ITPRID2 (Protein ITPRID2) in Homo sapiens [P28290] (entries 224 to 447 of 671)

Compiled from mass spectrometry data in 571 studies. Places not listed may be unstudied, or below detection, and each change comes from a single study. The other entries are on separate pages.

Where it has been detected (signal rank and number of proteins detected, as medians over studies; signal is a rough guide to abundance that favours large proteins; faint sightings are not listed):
• astrocytes  #2700 of 4800 (2 studies, 2200 to 3200)
• SW480 cells  #3300 of 6900 (7 studies, 580 to 5400)
• KM12 cells  #3200 of 6700 (1 study)
• JJN-3 cells  #3600 of 8400 (1 study)
• GAMG cells  #3300 of 7000 (2 studies, 3100 to 3500)
• A549 cells (Homo sapiens with Influenza A virus)  #3300 of 7100 (4 studies, 1400 to 4100)
• EA.hy926 cells  #3500 of 7900 (2 studies, 3500 to 3600)
• iPSC-derived astrocytes  #3300 of 6800 (4 studies, 2400 to 3500)
• MFM223 and MDA-MB-231 cells  #3300 of 6900 (1 study)
• prostate cancer cells  #3700 of 8400 (2 studies, 2900 to 4400)
• GP2d cells  #3200 of 6200 (1 study)
• HFF-1 cells (Homo sapiens with Human betaherpesvirus 5)  #2900 of 5100 (1 study)
• HEK293 cells  #3400 of 7100 (16 studies, middle half 2900 to 4300)
• primary hepatocytes  #3000 of 5400 (2 studies, 2700 to 3200)
• SUM159PT cells  #3100 of 6000 (4 studies, 1000 to 3400)
• A549 cells (Homo sapiens with Human adenovirus C serotype 5)  #3000 of 5600 (1 study)
• bone marrow plasma cells  #2700 of 4400 (2 studies, 1500 to 3900)
• granulosa cells  #2900 of 5200 (2 studies, 2900 to 3000)
• BT-474 cells  #3000 of 5600 (3 studies, 2300 to 4000)
• limbal epithelial stem cells  #2600 of 4100 (1 study)
• H1299 cells  #3600 of 7500 (2 studies, 3500 to 3600)
• colorectal tumor  #4100 of 10000 (1 study)
• liver  #2900 of 4800 (8 studies, middle half 2400 to 3100)
• PC-3 cells  #3600 of 7500 (5 studies, 3000 to 4100)
• A431 cells  #3700 of 8000 (2 studies, 2400 to 5100)
• adrenal gland  #3500 of 6900 (2 studies, 2400 to 4600)
• hepatic stellate cells  #3400 of 6400 (1 study)
• KM12C cells  #3500 of 6800 (1 study)
• H4 cells  #3000 of 5100 (1 study)
• MEG-01 cells  #3600 of 7300 (2 studies, 2400 to 4900)
• head and neck squamous cell carcinoma tumor  #4100 of 9200 (1 study)
• peripheral blood mononuclear cells  #3500 of 6500 (2 studies, 2500 to 4500)
• PNT1A cells  #3100 of 5300 (1 study)
• pleura  #3200 of 5500 (1 study)
• transplanted colon organoids  #3000 of 4700 (1 study)
• macrophages  #2700 of 3900 (1 study)
• astrocytes (Homo sapiens with Severe acute respiratory syndrome coronavirus 2)  #3200 of 5600 (1 study)
• Huh7 cells (Homo sapiens with Severe acute respiratory syndrome coronavirus 2)  #3800 of 7600 (1 study)
• A375R cells  #3300 of 5600 (1 study)
• A549 cells (Homo sapiens with Simian adenovirus Y25 with Severe acute respiratory syndrome coronavirus 2)  #3500 of 6400 (1 study)
• astrocytes (Homo sapiens with Human immunodeficiency virus 1 with Severe acute respiratory syndrome coronavirus 2)  #3300 of 5600 (1 study)
• THP-1 cells (Homo sapiens with Semliki Forest virus)  #3100 of 4900 (1 study)
• HLE-B3 cells  #3000 of 4600 (1 study)
• DU145 cells  #3400 of 6000 (1 study)
• Huh7 cells  #3800 of 7500 (8 studies, middle half 2900 to 4700)
• Kasumi-1 cells  #2900 of 4200 (1 study)
• jejunal enteroids  #3700 of 6700 (1 study)
• pancreas  #3300 of 5400 (2 studies, 3100 to 3500)
• LPS141 cells  #3700 of 6600 (1 study)
• LGG275 astrocytoma cells  #3300 of 5300 (1 study)
• THP-1 macrophages  #3300 of 5200 (4 studies, 1300 to 3700)
• HaCaT cells (Homo sapiens with Human alphaherpesvirus 1)  #3400 of 5800 (1 study)
• SK-MEL-2 cells  #3700 of 6600 (1 study)
• EBC-1 cells  #3800 of 7100 (1 study)
• H441 cells  #4000 of 7600 (3 studies, 1600 to 4600)
• monocyte-derived macrophages  #3500 of 5800 (5 studies, 2700 to 4100)
• ovarian tumor  #3900 of 7300 (3 studies, 3700 to 5500)
• HepG2 cells  #3600 of 6200 (17 studies, middle half 2600 to 4300)
• dermal fibroblasts  #3500 of 5900 (5 studies, 2100 to 4900)
• pancreatic cancer cells  #3900 of 7000 (2 studies, 3600 to 4100)
• HEK293T cells  #4100 of 8000 (10 studies, middle half 3400 to 4900)
• SW1463 cells  #4300 of 8600 (1 study)
• KM12L4a cells  #3500 of 5600 (1 study)
• LX-2 cells  #4000 of 7300 (2 studies, 3400 to 4600)
• HUVEC-CS cells  #3600 of 5900 (1 study)
• melanoma  #4000 of 7400 (2 studies, 3800 to 4300)
• IMR-90 cells  #4100 of 7500 (1 study)
• A549 cells (Homo sapiens with Influenza B virus)  #3400 of 5300 (1 study)
• white matter  #3900 of 6900 (1 study)
• LS174T cells  #3700 of 6000 (1 study)
• 22Rv1 cells  #3500 of 5600 (4 studies, 2500 to 4100)
• iPSC-derived cardiomyocytes  #3800 of 6500 (1 study)
• soleus muscle  #3600 of 5800 (1 study)
• CD34+ hematopoietic stem/progenitor cells  #4000 of 7000 (1 study)
• HFFF-TERT fibroblasts (Homo sapiens with human cytomegalovirus)  #3600 of 5800 (1 study)
• BT40 cells  #3200 of 4600 (1 study)
• SK-MEL-147 cells  #4300 of 8000 (1 study)
• HPNE cells  #3400 of 4900 (1 study)
• SKOV3-IP1 cells  #3800 of 6300 (1 study)
• cultured adipocytes  #3700 of 6000 (1 study)
• jejunal enterocytes  #3800 of 6200 (1 study)
• GSC456 glioblastoma stem cells  #4000 of 7000 (1 study)
• breast  #3900 of 6600 (2 studies, 3600 to 4200)
• VL-17A cells  #3800 of 6100 (1 study)
• D283 Med cells  #4700 of 9600 (1 study)
• 293T cells  #4200 of 7600 (1 study)
• pancreatic stroma  #3500 of 5300 (1 study)
• glioblastoma cells  #4500 of 8700 (2 studies, 3600 to 5400)
• 293T cells (Homo sapiens with Severe acute respiratory syndrome coronavirus 2)  #4300 of 7600 (1 study)
• Huh7 cells (Homo sapiens with SARS coronavirus)  #4000 of 6500 (1 study)
• patient-derived tumoroids  #4100 of 6600 (1 study)
• embryoid bodies  #4800 of 9000 (1 study)
• CA1 region of hippocampus  #3700 of 5300 (1 study)
• K562 cells  #4300 of 7400 (6 studies, 3400 to 5400)
• MelJuSo cells  #4100 of 6700 (1 study)
• OVCAR-8 cells  #4000 of 6300 (2 studies, 3800 to 4200)
• Jurkat cells  #4500 of 8100 (4 studies, 3700 to 5600)
• pancreatic neuroendocrine neoplasm  #4200 of 7000 (1 study)
• hippocampus  #3700 of 5300 (1 study)
• HL-60 cells  #3900 of 5900 (1 study)
• SH-SY5Y cells  #4900 of 9400 (5 studies, 4100 to 5300)
• Ishikawa cells  #4200 of 6800 (1 study)
• NCI-H1975 cells  #4600 of 7900 (1 study)
• synovial fibroblasts  #4000 of 6000 (1 study)
• choroid plexus organoids  #4100 of 6300 (1 study)
• OV231 cells  #4400 of 7200 (1 study)
• MIA PaCa-2 cells  #4300 of 6900 (4 studies, 4000 to 4700)
• PEO1 cells  #4200 of 6300 (1 study)
• HAP1 cells  #4800 of 8600 (3 studies, 1700 to 5900)
• KG-1a cells  #4100 of 6000 (1 study)
• NCI-H2030 cells  #4300 of 6200 (1 study)
• fibroblasts (Homo sapiens with human cytomegalovirus)  #4400 of 6600 (1 study)
• TT cells  #4900 of 8100 (1 study)
• AC16 cells  #4400 of 6500 (2 studies, 4300 to 4500)
• BLM cells  #4800 of 7700 (1 study)
• H460 cells  #4400 of 6500 (1 study)
• OVCAR-3 cells  #5100 of 8700 (2 studies, 5000 to 5300)
• iPSC-derived macrophages  #5300 of 9100 (1 study)
• CD4+ T cells  #4900 of 7700 (1 study)
• prostate cancer organoids  #4700 of 7100 (1 study)
• Flp-In 293 cells  #4900 of 7700 (1 study)
• Huh7 cells (Homo sapiens with MERS coronavirus)  #4700 of 6900 (1 study)
• MM.1S cells  #5200 of 8300 (1 study)
• articular chondrocytes  #4800 of 7200 (1 study)
• liver metastasis  #4800 of 7000 (1 study)
• placenta barrier model  #4800 of 7000 (1 study)
• QBI-293 cells  #4800 of 7000 (1 study)
• OCI-Ly1 cells  #5200 of 7900 (1 study)
• embryonic stem cells  #5900 of 9300 (2 studies, 5400 to 6400)
• mammary xenograft tumor (Homo sapiens with Mus musculus)  #5600 of 8100 (1 study)

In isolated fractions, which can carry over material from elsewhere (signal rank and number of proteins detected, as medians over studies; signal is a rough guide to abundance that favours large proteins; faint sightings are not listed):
• MDA-MB-231 cells, mitochondria  #160 of 2100 (1 study)
• HCT116 cells, mitochondria  #210 of 2700 (1 study)
• HCT116 cells, nucleus  #350 of 3100 (4 studies, 260 to 650)
• HEK293T cells, REEP5-positive ER membrane vesicles  #420 of 3700 (1 study)
• HEK293T cells, SEC61b-positive ER membrane vesicles  #290 of 1700 (1 study)
• HCT116 cells, membranes  #500 of 3800 (1 study)
• HCT116 cells, cytoplasm  #630 of 3000 (2 studies, 530 to 730)
• SK-N-AS cells, plasma membrane  #770 of 4400 (1 study)
• RPE1 cells, chromatin  #840 of 4600 (1 study)
• PC-3 cells, membranes  #880 of 4600 (1 study)
• foreskin fibroblasts, nucleus  #1100 of 4500 (1 study)
• iPSC-derived cardiac fibroblast matrix, decellularized extracellular matrix  #1300 of 5700 (1 study)
• cerebral cortex, microvessels  #1800 of 6100 (1 study)
• HEK293T cells, microsomes  #1900 of 6400 (1 study)
• engineered vascular tissue, ECM-enriched extract (guanidine)  #2300 of 7800 (1 study)

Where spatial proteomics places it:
• endoplasmic reticulum (UniProt gives cytoplasm)  HEK293 cells, THP-1 cells
• plasma membrane (UniProt gives cytoplasm)  U2OS cells, liver
• plasma membrane  CFBE41o- cells

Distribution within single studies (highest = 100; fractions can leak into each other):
• pancreas cancer cell lines 100, central nervous system cancer cell lines 75, upper aerodigestive tract cancer cell lines 60, stomach cancer cell lines 57, down to haematopoietic and lymphoid cancer cell lines 22
• HCC1937 cells 100, HCC1954 cells 87, HCC70 cells 77, HCC1569 cells 74, down to HCC1187 cells 40
• HCC1419 cells 100, BT-20 cells 79, HCC1143 cells 74, MCF7 cells 72, down to T47D cells 46
• HCC1937 cells 100, MDA-MB-231 cells 92, SUM185PE cells 83, MDA-MB-453 cells 73, down to HCC2157 cells 37
• hepatocytes 100, liver sinusoidal endothelial cells 68, hepatic stellate cells 22, Kupffer cells 12
• HT-29 cells 100, RKO cells 87, induced pluripotent stem cells 28
• foreskin fibroblasts 100, embryoid bodies 34, embryonic stem cells 23
• foreskin fibroblasts 100, embryoid bodies 53, embryonic stem cells 23
• A375 cells 100, RPMI-7951 cells 47, G-361 cells 43, SK-MEL-3 cells 39, down to SK-MEL-1 cells 32
• BE-13 cells 100, CCRF-CEM cells 88, PEER cells 80, HAL-01 cells 77, down to 697 cells 20
• SU.86.86 cells 100, KYSE-270 cells 14, TT cells 6, COR-L24 cells 1
• iPSC-derived endothelial cells 100, HUVEC 53, induced pluripotent stem cells 5
• CAL-33 cells 100, SK-N-AS cells 78, HEK293T cells 28, Jurkat cells 17
• HCT116 cells 100, RPE1 cells 21, U2OS cells 11, HEK293T cells 10
• SNU-387 cells 100, Hep3B cells 51, SNU-182 cells 51, PLC/PRF/5 cells 40, down to PH5CH hepatocytes 16
• SK-MEL-2 cells 100, SK-MEL-147 cells 87, NCI-H1975 cells 74, LPS141 cells 67, down to Jurkat cells 33
• AsPC-1 cells 100, HPAC cells 75, Panc 10.05 cells 74, PANC-1 cells 60, down to MIA PaCa-2 cells 5
• SNU-387 cells 100, Hep3B cells 52, SNU-182 cells 51, PLC/PRF/5 cells 41, down to PH5CH cells 16
• fractions of neural stem cells: nucleus 100, whole 16, cytosol 15
• MDA-MB-231 cells mitochondria 100, MCF-12F cells mitochondria 1, T47D cells mitochondria 1
• fractions of HEK293T cells: REEP5-positive ER membrane vesicles 100, microsomes 17, whole 8
• fractions of HEK293T cells: SEC61b-positive ER membrane vesicles 100, microsomes 36, whole 20

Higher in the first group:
• primary B cells isolated from human peripheral blood and cultured | EBV infection (2 days) vs uninfected | 1.5-fold (n=3)
• primary B cells isolated from human peripheral blood and cultured | EBV infection (4 days) vs uninfected | 2.9-fold (n=3)
• primary B cells isolated from human peripheral blood and cultured | EBV infection (7 days) vs uninfected | 2.6-fold (n=3)
• primary B cells isolated from human peripheral blood and cultured | EBV infection (14 days) vs uninfected | 3-fold (n=3)
• primary B cells isolated from human peripheral blood and cultured | EBV infection (28 days) vs uninfected | 3.5-fold (n=3)
• embryoid bodies differentiated from human H9 embryonic stem cells vs human H9 embryonic stem cells | embryoid body differentiation vs undifferentiated stem cells | 1.4-fold (n=3)
• embryoid bodies differentiated from human HS980 embryonic stem cells vs human HS980 embryonic stem cells | embryoid body differentiation vs undifferentiated stem cells | 2.1-fold (n=3)
• human GSC456 glioblastoma stem cells | YRDC knockdown vs control knockdown, both in high threonine medium | 1.4-fold (n=4)
• human HCT116 colon cancer cells | 20 µM berberine vs DMSO control | 2.2-fold (n=3, technical repeats)
• human HCT116 colon cancer cells | 40 µM berberine vs DMSO control | 2.4-fold (n=3, technical repeats)
• human HCT116 colorectal cancer cells | CSC-enriched spheroids in serum-free 3D culture vs adherent parental cells in serum-containing medium | 1.7-fold (n=3)
• mitoplasts from human HEK293 cells | ATPAF1, ATPAF2 and FMC1 triple knockout vs wild type | 1.5-fold (n=2)
• human HT-1080 fibrosarcoma cells | miR-940 overexpression vs control pre-miR transfection | 2.1-fold (n=4)
• human HT-29 colorectal adenocarcinoma cells | 25 µM mitragynine (24 h) vs DMSO vehicle | 1.5-fold (n=5)
• human HT-29 colorectal adenocarcinoma cells | 50 µM mitragynine (24 h) vs DMSO vehicle | 1.9-fold (n=5)
• NP-40-insoluble fraction of human IMR90 lung fibroblasts | replicative senescent vs proliferative | 1.7-fold (n=4)
• NP-40-insoluble fraction of human IMR90 lung fibroblasts | replicative senescent vs proliferative, both ATP-supplemented | 1.7-fold (n=4)
• total lysate of human IMR90 lung fibroblasts | replicative senescent vs proliferative | 1.7-fold (n=4)
• proliferative early-passage human IMR90 lung fibroblasts | hydrogen peroxide (2 h, lysed 24 h later) vs untreated | 1.5-fold (n=3)
• human IMR90 lung fibroblasts | replicative senescence vs proliferative cells | 1.8-fold (n=4)
• human IMR90 lung fibroblasts | replicative senescence vs proliferative | 1.6-fold (n=4)
• human IMR90 lung fibroblasts | replicative senescence vs proliferative, both treated with 8 uM Bortezomib for 4 h | 1.6-fold (n=4)
• induced hepatocytes differentiated from human iPSCs in culture vs human induced pluripotent stem cells | induced hepatocytes vs iPSCs, both control | quantified only in iHep control (n=5)
• H9 human embryonic stem cells differentiating into induced neurons by NGN2 induction | day 1 vs day 0 of neuronal differentiation | 1.7-fold (n=2)
• H9 human embryonic stem cells differentiating into induced neurons by NGN2 induction | day 2 vs day 0 of neuronal differentiation | 2.2-fold (n=2)
• H9 human embryonic stem cells differentiating into induced neurons by NGN2 induction | day 4 vs day 0 of neuronal differentiation | 3.5-fold (n=2)
• H9 human embryonic stem cells differentiating into induced neurons by NGN2 induction | day 6 vs day 0 of neuronal differentiation | 3.9-fold (n=2); this study has 3 more such comparisons
• human iPSC-derived endothelial cells vs human induced pluripotent stem cells | iPSC-derived endothelial cells (day 21) vs undifferentiated iPSCs | 20-fold (n=3)
• human induced pluripotent stem cells differentiated into keratinocytes in culture | day 17 of differentiation vs day 0 | 5.9-fold (n=5)
• human KOLF2.1J iPSCs differentiated into neurons in culture | day 3 of neuronal differentiation vs undifferentiated iPSCs | 3.8-fold (n=5)
• human KOLF2.1J iPSCs differentiated into neurons in culture | day 7 of neuronal differentiation vs undifferentiated iPSCs | 2.3-fold (n=5)
• human KOLF2.1J iPSCs differentiated into neurons in culture | day 21 of neuronal differentiation vs undifferentiated iPSCs | 1.6-fold (n=5)
• human MCF7 breast cancer cells | long-term estrogen-deprived (LTED) vs parental, both serum-starved and unstimulated | 1.6-fold (n=3)
• human MCF7 breast cancer cells | tamoxifen-resistant (TAMR) vs parental, both serum-starved and unstimulated | 1.6-fold (n=3)
• human MCF7 breast cancer cells | long-term estrogen-deprived (LTED) cells in their own estrogen-free medium vs parental cells in normal medium | 1.9-fold (n=3)
• human MCF7 breast cancer cells | tamoxifen-resistant (TAMR) cells with 4-hydroxytamoxifen vs parental cells in normal medium | 1.8-fold (n=3)
• human MDA-MB-231 breast cancer cells | palbociclib (7 days) vs DMSO, in serum-containing medium | 1.4-fold (n=2)
• human MDA-MB-231 breast cancer cells | palbociclib (7 days) vs DMSO, serum-free medium for the last 24 h | 1.4-fold (n=3)
• human MDA-MB-231 triple-negative breast cancer cells | radioresistant vs parental (radiosensitive) | 1.7-fold (n=3)
• monocyte-derived myeloid cells from healthy human blood donors | CAF-induced MDSC vs immature dendritic cells | 2.2-fold (n=3)
• human PaTu-8902 pancreatic cancer cells | 500 nM brequinar (7 days) vs DMSO | 1.5-fold (n=3)
• human ReNcell neural stem cells differentiated into neurons | day 18 vs day 0 of neuronal induction, 2D culture | 1.4-fold (n=2)
• human SH-SY5Y neuroblastoma cells | differentiation for 10 days vs undifferentiated, wild type | 2.3-fold (n=3)
• human SW620 colorectal cancer cells | oxaliplatin vs untreated, both with scramble siRNA | 5.1-fold (n=3)
• human SW620 colorectal adenocarcinoma cells vs human SW480 colorectal adenocarcinoma cells | SW620 vs SW480 cells | 1.6-fold (n=3)

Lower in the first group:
• human A375 melanoma cells | auranofin vs untreated control | 2.3-fold (n=3)
• human A375 melanoma cells | riboflavin-deficient vs 1 µM riboflavin medium, 144 h | 1.9-fold (n=5)
• BRAF-inhibitor-resistant human A375R melanoma cells selected with PLX4032 vs human A375 melanoma cells | BRAF-inhibitor-resistant A375R vs parental A375, both DMSO-treated | 1.8-fold (n=4)
• human A673 Ewing sarcoma cells with doxycycline-inducible EWSR1-FLI1 shRNA | doxycycline-induced EWSR1-FLI1 knockdown vs untreated | 8.1-fold (n=3)
• cultured human cells | covalent PIN1 inhibitor CL41 vs DMSO | 2-fold (n=2)
• cultured human cells | covalent PIN1 inhibitor CL71 vs DMSO | 1.4-fold (n=2)
• normal human dermal fibroblasts cultured in vitro | conversion into adipocyte-like cells vs non-converted fibroblasts | 5.8-fold (n=6)
• human neural stem cells differentiated in culture for 14 days vs human neural stem cells in culture | 14 days of differentiation (PBS) vs undifferentiated | 3.6-fold (n=3)
• human DLD-1 colon cancer cells | 20 µM berberine vs DMSO control | 2.3-fold (n=3, technical repeats)